CLIC5 (Chloride intracellular channel protein 5), Bos taurus

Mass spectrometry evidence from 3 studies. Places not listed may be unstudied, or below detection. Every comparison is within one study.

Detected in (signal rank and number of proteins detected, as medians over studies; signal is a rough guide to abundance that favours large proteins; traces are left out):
- kidney | #1200 of 5200 (1 study)
- testis | #2500 of 4400 (1 study)

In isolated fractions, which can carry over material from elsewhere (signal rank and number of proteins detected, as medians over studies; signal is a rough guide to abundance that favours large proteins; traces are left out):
- lens cortex, insoluble fraction | #140 of 1200 (1 study)
- lens cortex, soluble fraction | #150 of 710 (1 study)

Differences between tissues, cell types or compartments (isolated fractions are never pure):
- insoluble fraction of lens cortex fiber cells from bovine lenses | outer cortex region 1 vs outer cortex region 2 | 170-fold lower (n=4)
- soluble fraction of lens cortex fiber cells from bovine lenses | outer cortex region 1 vs outer cortex region 2 | 520-fold lower (n=4)